== PA14_35760 N-acetyltransferase domain-containing protein in Pseudomonas aeruginosa ==

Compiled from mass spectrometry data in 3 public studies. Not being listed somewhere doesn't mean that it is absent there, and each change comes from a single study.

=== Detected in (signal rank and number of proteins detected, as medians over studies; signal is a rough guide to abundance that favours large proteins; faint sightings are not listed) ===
- cultured cells | rank 1500 of 2500 (2 studies, 1400 to 1600)

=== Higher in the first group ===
- Pseudomonas aeruginosa UCBPP-PA14 cells in MOPS minimal medium; nutrient-replete growth vs 48 h nitrogen starvation: 2.5-fold (n=4)

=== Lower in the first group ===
- Pseudomonas aeruginosa PA14 cells grown in metal-replete chemically defined medium; 10 µM calprotectin vs untreated: 1.7-fold (n=5)